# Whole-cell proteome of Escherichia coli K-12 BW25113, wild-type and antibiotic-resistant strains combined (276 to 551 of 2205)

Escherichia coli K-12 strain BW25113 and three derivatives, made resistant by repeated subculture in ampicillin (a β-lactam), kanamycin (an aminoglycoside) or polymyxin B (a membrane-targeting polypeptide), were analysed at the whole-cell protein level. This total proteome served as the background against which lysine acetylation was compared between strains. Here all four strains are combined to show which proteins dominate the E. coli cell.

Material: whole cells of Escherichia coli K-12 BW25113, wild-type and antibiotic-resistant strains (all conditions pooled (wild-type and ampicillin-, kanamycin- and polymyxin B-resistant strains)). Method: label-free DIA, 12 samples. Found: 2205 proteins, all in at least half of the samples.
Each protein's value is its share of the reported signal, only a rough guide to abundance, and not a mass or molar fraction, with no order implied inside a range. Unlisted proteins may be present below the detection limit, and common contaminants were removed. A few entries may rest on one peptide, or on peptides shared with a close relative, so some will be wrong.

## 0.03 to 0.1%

| symbol | accession | description |
| --- | --- | --- |
| accB | P0ABD8 | Biotin carboxyl carrier protein of acetyl-CoA carboxylase |
| accC | P24182 | Biotin carboxylase |
| acrA | P0AE06 | Multidrug efflux pump subunit AcrA |
| acrB | P31224 | Multidrug efflux pump subunit AcrB |
| acuI | P26646 | Probable acrylyl-CoA reductase AcuI |
| agp | P19926 | Glucose-1-phosphatase |
| ahpF | P35340 | Alkyl hydroperoxide reductase subunit F |
| alaS | P00957 | Alanine--tRNA ligase |
| aphA | P0AE22 | Class B acid phosphatase |
| aroK | P0A6D7 | Shikimate kinase 1 |
| artI | P30859 | Putative ABC transporter arginine-binding protein 2 |
| aspS | P21889 | Aspartate--tRNA ligase |
| bamA | P0A940 | Outer membrane protein assembly factor BamA |
| bamB | P77774 | Outer membrane protein assembly factor BamB |
| bamC | P0A903 | Outer membrane protein assembly factor BamC |
| basR | P30843 | Transcriptional regulatory protein BasR |
| bcp | P0AE52 | Peroxiredoxin Bcp |
| bfr | P0ABD3 | Bacterioferritin |
| btsT | P39396 | Pyruvate/proton symporter BtsT |
| can | P61517 | Carbonic anhydrase 2 |
| cdd | P0ABF6 | Cytidine deaminase |
| cheW | P0A964 | Chemotaxis protein CheW |
| cheY | P0AE67 | Chemotaxis protein CheY |
| clpX | P0A6H1 | ATP-dependent Clp protease ATP-binding subunit ClpX |
| cmk | P0A6I0 | Cytidylate kinase |
| cnoX | P77395 | Chaperedoxin |
| cspB | P36995 | Cold shock-like protein CspB |
| cspD | P0A968 | Cold shock-like protein CspD |
| cysS | P21888 | Cysteine--tRNA ligase |
| cysZ | P0A6J3 | Sulfate transporter CysZ |
| dacA | P0AEB2 | D-alanyl-D-alanine carboxypeptidase DacA |
| dadA | P0A6J5 | D-amino acid dehydrogenase |
| dapA | P0A6L2 | 4-hydroxy-tetrahydrodipicolinate synthase |
| dcrB | P0AEE1 | Inner membrane lipoprotein DcrB |
| dctA | P0A830 | Aerobic C4-dicarboxylate transport protein |
| deaD | P0A9P6 | ATP-dependent RNA helicase DeaD |
| degP | P0C0V0 | Periplasmic serine endoprotease DegP |
| dgkA | P0ABN1 | Diacylglycerol kinase |
| dmsA | P18775 | Dimethyl sulfoxide reductase DmsA |
| dmsB | P18776 | Anaerobic dimethyl sulfoxide reductase chain B |
| dnaJ | P08622 | Chaperone protein DnaJ |
| dolP | P64596 | Outer membrane lipoprotein DolP |
| dppA | P23847 | Dipeptide-binding protein |
| dsbA | P0AEG4 | Thiol:disulfide interchange protein DsbA |
| dtpB | P36837 | Dipeptide and tripeptide permease B |
| dut | P06968 | Deoxyuridine 5'-triphosphate nucleotidohydrolase |
| edd | P0ADF6 | Phosphogluconate dehydratase |
| elbB | P0ABU5 | Glyoxalase ElbB |
| eptC | P0CB39 | Phosphoethanolamine transferase EptC |
| ettA | P0A9W3 | Energy-dependent translational throttle protein EttA |
| fabD | P0AAI9 | Malonyl CoA-acyl carrier protein transacylase |
| fabF | P0AAI5 | 3-oxoacyl-[acyl-carrier-protein] synthase 2 |
| fabH | P0A6R0 | Beta-ketoacyl-[acyl-carrier-protein] synthase III |
| fadL | P10384 | Long-chain fatty acid transport protein |
| fbaB | P0A991 | Fructose-bisphosphate aldolase class 1 |
| ffh | P0AGD7 | Signal recognition particle protein |
| fldA | P61949 | Flavodoxin 1 |
| flgH | P0A6S0 | Flagellar L-ring protein |
| fliN | P15070 | Flagellar motor switch protein FliN |
| frdD | P0A8Q3 | Fumarate reductase subunit D |
| frr | P0A805 | Ribosome-recycling factor |
| fruA | P20966 | PTS system fructose-specific EIIB'BC component |
| fruK | P0AEW9 | 1-phosphofructokinase |
| ftsH | P0AAI3 | ATP-dependent zinc metalloprotease FtsH |
| fumA | P0AC33 | Fumarate hydratase class I, aerobic |
| fumB | P14407 | Fumarate hydratase class I, anaerobic |
| galU | P0AEP3 | UTP--glucose-1-phosphate uridylyltransferase |
| gcvP | P33195 | Glycine dehydrogenase (decarboxylating) |
| gldA | P0A9S5 | Glycerol dehydrogenase |
| glf | P37747 | UDP-galactopyranose mutase |
| glk | P0A6V8 | Glucokinase |
| glmM | P31120 | Phosphoglucosamine mutase |
| glmS | P17169 | Glutamine--fructose-6-phosphate aminotransferase [isomerizing] |
| glmU | P0ACC7 | Bifunctional protein GlmU |
| glnA | P0A9C5 | Glutamine synthetase |
| glnB | P0A9Z1 | Nitrogen regulatory protein P-II 1 |
| glnH | P0AEQ3 | Glutamine-binding periplasmic protein |
| glnS | P00962 | Glutamine--tRNA ligase |
| gloA | P0AC81 | Lactoylglutathione lyase |
| glpA | P0A9C0 | Anaerobic glycerol-3-phosphate dehydrogenase subunit A |
| glpB | P13033 | Anaerobic glycerol-3-phosphate dehydrogenase subunit B |
| glpC | P0A996 | Anaerobic glycerol-3-phosphate dehydrogenase subunit C |
| glpD | P13035 | Aerobic glycerol-3-phosphate dehydrogenase |
| glpF | P0AER0 | Glycerol uptake facilitator protein |
| glpQ | P09394 | Glycerophosphodiester phosphodiesterase, periplasmic |
| gltX | P04805 | Glutamate--tRNA ligase |
| gnsB | P77695 | Protein GnsB |
| gpr | Q46851 | L-glyceraldehyde 3-phosphate reductase |
| greA | P0A6W5 | Transcription elongation factor GreA |
| grxB | P0AC59 | Glutaredoxin 2 |
| grxC | P0AC62 | Glutaredoxin 3 |
| gshB | P04425 | Glutathione synthetase |
| guaB | P0ADG7 | Inosine-5'-monophosphate dehydrogenase |
| guaD | P76641 | Guanine deaminase |
| gyrA | P0AES4 | DNA gyrase subunit A |
| hchA | P31658 | Protein/nucleic acid deglycase 1 |
| hdhA | P0AET8 | 7alpha-hydroxysteroid dehydrogenase |
| hemL | P23893 | Glutamate-1-semialdehyde 2,1-aminomutase |
| hflC | P0ABC3 | Modulator of FtsH protease HflC |
| hflK | P0ABC7 | Modulator of FtsH protease HflK |
| hinT | P0ACE7 | Purine nucleoside phosphoramidase |
| hisS | P60906 | Histidine--tRNA ligase |
| hpf | P0AFX0 | Ribosome hibernation promoting factor |
| hpt | P0A9M2 | Hypoxanthine phosphoribosyltransferase |
| hslO | P0A6Y5 | 33 kDa chaperonin |
| htpX | P23894 | Protease HtpX |
| hybC | P0ACE0 | Hydrogenase-2 large chain |
| hybO | P69741 | Hydrogenase-2 small chain |
| infA | P69222 | Translation initiation factor IF-1 |
| infB | P0A705 | Translation initiation factor IF-2 |
| ispG | P62620 | 4-hydroxy-3-methylbut-2-en-1-yl diphosphate synthase (flavodoxin) |
| kbl | P0AB77 | 2-amino-3-ketobutyrate coenzyme A ligase |
| kbp | P0ADE6 | Potassium binding protein Kbp |
| ldhA | P52643 | D-lactate dehydrogenase |
| lepA | P60785 | Elongation factor 4 |
| leuS | P07813 | Leucine--tRNA ligase |
| lon | P0A9M0 | Lon protease |
| lpxA | P0A722 | Acyl-[acyl-carrier-protein]--UDP-N-acetylglucosamine O-acyltransferase |
| lpxD | P21645 | UDP-3-O-(3-hydroxymyristoyl)glucosamine N-acyltransferase |
| luxS | P45578 | S-ribosylhomocysteine lyase |
| maeB | P76558 | NADP-dependent malic enzyme |
| malM | P03841 | Maltose operon periplasmic protein |
| malP | P00490 | Maltodextrin phosphorylase |
| manA | P00946 | Mannose-6-phosphate isomerase |
| map | P0AE18 | Methionine aminopeptidase |
| mazG | P0AEY3 | Nucleoside triphosphate pyrophosphohydrolase |
| mdoG | P33136 | Glucans biosynthesis protein G |
| menB | P0ABU0 | 1,4-dihydroxy-2-naphthoyl-CoA synthase |
| metG | P00959 | Methionine--tRNA ligase |
| metJ | P0A8U6 | Met repressor |
| metK | P0A817 | S-adenosylmethionine synthase |
| mglB | P0AEE5 | D-galactose/methyl-galactoside binding periplasmic protein MglB |
| minD | P0AEZ3 | Septum site-determining protein MinD |
| minE | P0A734 | Cell division topological specificity factor |
| mipA | P0A908 | MltA-interacting protein |
| mlaA | P76506 | Intermembrane phospholipid transport system lipoprotein MlaA |
| mlaC | P0ADV7 | Intermembrane phospholipid transport system binding protein MlaC |
| mlaD | P64604 | Intermembrane phospholipid transport system binding protein MlaD |
| moaB | P0AEZ9 | Molybdenum cofactor biosynthesis protein B |
| mog | P0AF03 | Molybdopterin adenylyltransferase |
| mpl | P37773 | UDP-N-acetylmuramate--L-alanyl-gamma-D-glutamyl-meso-2,6-diaminoheptandioate ligase |
| mprA | P0ACR9 | Transcriptional repressor MprA |
| mrp | P0AF08 | Iron-sulfur cluster carrier protein |
| mscL | P0A742 | Large-conductance mechanosensitive channel |
| nadE | P18843 | NH(3)-dependent NAD(+) synthetase |
| nanA | P0A6L4 | N-acetylneuraminate lyase |
| ndh | P00393 | Type II NADH:quinone oxidoreductase |
| ndk | P0A763 | Nucleoside diphosphate kinase |
| nfuA | P63020 | Fe/S biogenesis protein NfuA |
| nrdA | P00452 | Ribonucleoside-diphosphate reductase 1 subunit alpha |
| nuoB | P0AFC7 | NADH-quinone oxidoreductase subunit B |
| nuoC | P33599 | NADH-quinone oxidoreductase subunit C/D |
| nuoF | P31979 | NADH-quinone oxidoreductase subunit F |
| nuoG | P33602 | NADH-quinone oxidoreductase subunit G |
| nuoI | P0AFD6 | NADH-quinone oxidoreductase subunit I |
| nuoL | P33607 | NADH-quinone oxidoreductase subunit L |
| nuoM | P0AFE8 | NADH-quinone oxidoreductase subunit M |
| nupC | P0AFF2 | Nucleoside permease NupC |
| nusB | P0A780 | Transcription antitermination protein NusB |
| nusG | P0AFG0 | Transcription termination/antitermination protein NusG |
| ompR | P0AA16 | DNA-binding dual transcriptional regulator OmpR |
| ompT | P09169 | Protease 7 |
| oppD | P76027 | Oligopeptide transport ATP-binding protein OppD |
| orn | P0A784 | Oligoribonuclease |
| osmE | P0ADB1 | Osmotically-inducible putative lipoprotein OsmE |
| panB | P31057 | 3-methyl-2-oxobutanoate hydroxymethyltransferase |
| panC | P31663 | Pantothenate synthetase |
| pepB | P37095 | Peptidase B |
| pepN | P04825 | Aminopeptidase N |
| pepQ | P21165 | Xaa-Pro dipeptidase |
| pepT | P29745 | Peptidase T |
| pflA | P0A9N4 | Pyruvate formate-lyase 1-activating enzyme |
| pgl | P52697 | 6-phosphogluconolactonase |
| pgm | P36938 | Phosphoglucomutase |
| pntA | P07001 | NAD(P) transhydrogenase subunit alpha |
| potD | P0AFK9 | Spermidine/putrescine-binding periplasmic protein |
| ppiB | P23869 | Peptidyl-prolyl cis-trans isomerase B |
| ppiC | P0A9L5 | Peptidyl-prolyl cis-trans isomerase C |
| ppiD | P0ADY1 | Periplasmic chaperone PpiD |
| ppsA | P23538 | Phosphoenolpyruvate synthase |
| preT | P76440 | NAD-dependent dihydropyrimidine dehydrogenase subunit PreT |
| proC | P0A9L8 | Pyrroline-5-carboxylate reductase |
| proQ | P45577 | RNA chaperone ProQ |
| purB | P0AB89 | Adenylosuccinate lyase |
| purC | P0A7D7 | Phosphoribosylaminoimidazole-succinocarboxamide synthase |
| purR | P0ACP7 | HTH-type transcriptional repressor PurR |
| pyrH | P0A7E9 | Uridylate kinase |
| queA | P0A7F9 | S-adenosylmethionine:tRNA ribosyltransferase-isomerase |
| rbfA | P0A7G2 | 30S ribosome-binding factor |
| rfbA | P37744 | Glucose-1-phosphate thymidylyltransferase 1 |
| rhlE | P25888 | ATP-dependent RNA helicase RhlE |
| ribB | P0A7J0 | 3,4-dihydroxy-2-butanone 4-phosphate synthase |
| rihC | P22564 | Non-specific ribonucleoside hydrolase RihC |
| rmf | P0AFW2 | Ribosome modulation factor |
| rpoD | P00579 | RNA polymerase sigma factor RpoD |
| rpoZ | P0A800 | DNA-directed RNA polymerase subunit omega |
| sdaA | P16095 | L-serine dehydratase 1 |
| sdaB | P30744 | L-serine dehydratase 2 |
| sdaC | P0AAD6 | Serine transporter SdaC |
| sdhA | P0AC41 | Succinate dehydrogenase flavoprotein subunit |
| sdhB | P07014 | Succinate dehydrogenase iron-sulfur subunit |
| sdhD | P0AC44 | Succinate dehydrogenase hydrophobic membrane anchor subunit |
| secA | P10408 | Protein translocase subunit SecA |
| secD | P0AG90 | Protein translocase subunit SecD |
| secY | P0AGA2 | Protein translocase subunit SecY |
| selD | P16456 | Selenide, water dikinase |
| seqA | P0AFY8 | Negative modulator of initiation of replication |
| serC | P23721 | Phosphoserine aminotransferase |
| slp | P37194 | Outer membrane protein Slp |
| smpB | P0A832 | SsrA-binding protein |
| sodA | P00448 | Superoxide dismutase [Mn] |
| srlD | P05707 | Sorbitol-6-phosphate 2-dehydrogenase |
| sseA | P31142 | 3-mercaptopyruvate sulfurtransferase |
| stfR | P76072 | Prophage side tail fiber protein homolog StfR |
| suhB | P0ADG4 | Nus factor SuhB |
| surA | P0ABZ6 | Chaperone SurA |
| tar | P07017 | Methyl-accepting chemotaxis protein II |
| tdcD | P11868 | Propionate kinase |
| tdcG | P42630 | L-serine dehydratase TdcG |
| tdh | P07913 | L-threonine 3-dehydrogenase |
| tktB | P33570 | Transketolase 2 |
| tnaB | P23173 | Low affinity tryptophan permease |
| trmJ | P0AE01 | tRNA (cytidine/uridine-2'-O-)-methyltransferase TrmJ |
| trpS | P00954 | Tryptophan--tRNA ligase |
| trxB | P0A9P4 | Thioredoxin reductase |
| tsaB | P76256 | tRNA threonylcarbamoyladenosine biosynthesis protein TsaB |
| ubiE | P0A887 | Ubiquinone/menaquinone biosynthesis C-methyltransferase UbiE |
| ubiK | Q46868 | Ubiquinone biosynthesis accessory factor UbiK |
| uspF | P37903 | Universal stress protein F |
| uspG | P39177 | Universal stress protein UP12 |
| valS | P07118 | Valine--tRNA ligase |
| yagU | P0AAA1 | Inner membrane protein YagU |
| ybaB | P0A8B5 | Nucleoid-associated protein YbaB |
| ybaY | P77717 | Uncharacterized lipoprotein YbaY |
| ybeZ | P0A9K3 | PhoH-like protein |
| ybhB | P12994 | UPF0098 protein YbhB |
| ybjP | P75818 | Uncharacterized lipoprotein YbjP |
| ybjQ | P0A8C1 | UPF0145 protein YbjQ |
| ycaO | P75838 | Ribosomal protein S12 methylthiotransferase accessory factor YcaO |
| ycdY | P75915 | Chaperone protein YcdY |
| ychF | P0ABU2 | Ribosome-binding ATPase YchF |
| ychN | P0AB52 | Protein YchN |
| ydhF | P76187 | Oxidoreductase YdhF |
| ydjA | P0ACY1 | Putative NAD(P)H nitroreductase YdjA |
| yeaD | P39173 | Putative glucose-6-phosphate 1-epimerase |
| yecD | P0ADI7 | Isochorismatase family protein YecD |
| yeeN | P0A8A2 | Probable transcriptional regulatory protein YeeN |
| ygfZ | P0ADE8 | tRNA-modifying protein YgfZ |
| yggE | P0ADS6 | Uncharacterized protein YggE |
| yghU | Q46845 | Disulfide-bond oxidoreductase YghU |
| yigA | P23305 | Uncharacterized protein YigA |
| yjdM | P0AFJ1 | Protein YjdM |
| yjeI | P0AF70 | Uncharacterized protein YjeI |
| ynfG | P0AAJ1 | Probable anaerobic dimethyl sulfoxide reductase chain YnfG |
| zapB | P0AF36 | Cell division protein ZapB |

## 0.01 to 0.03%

| gene name | accession | protein name |
| --- | --- | --- |
| acnA | P25516 | Aconitate hydratase A |
| add | P22333 | Adenosine deaminase |
| bioD2 | P0A6E9 | ATP-dependent dethiobiotin synthetase BioD 2 |
| clpA | P0ABH9 | ATP-dependent Clp protease ATP-binding subunit ClpA |
| dcd | P28248 | dCTP deaminase |
| gntT | P39835 | High-affinity gluconate transporter |
| gpsA | P0A6S7 | Glycerol-3-phosphate dehydrogenase [NAD(P)+] |
| maeA | P26616 | NAD-dependent malic enzyme |
| miaB | P0AEI1 | tRNA-2-methylthio-N(6)-dimethylallyladenosine synthase |
| murA | P0A749 | UDP-N-acetylglucosamine 1-carboxyvinyltransferase |
| nagB | P0A759 | Glucosamine-6-phosphate deaminase |
| ppc | P00864 | Phosphoenolpyruvate carboxylase |
| recJ | P21893 | Single-stranded-DNA-specific exonuclease RecJ |
| speB | P60651 | Agmatinase |
| tsr | P02942 | Methyl-accepting chemotaxis protein I |
| tyrS | P0AGJ9 | Tyrosine--tRNA ligase |
| uspA | P0AED0 | Universal stress protein A |
| wzzB | P76372 | Chain length determinant protein |
| ygdI | P65292 | Uncharacterized lipoprotein YgdI |
| yicC | P23839 | Endoribonuclease YicC |
| yihI | P0A8H6 | Der GTPase-activating protein YihI |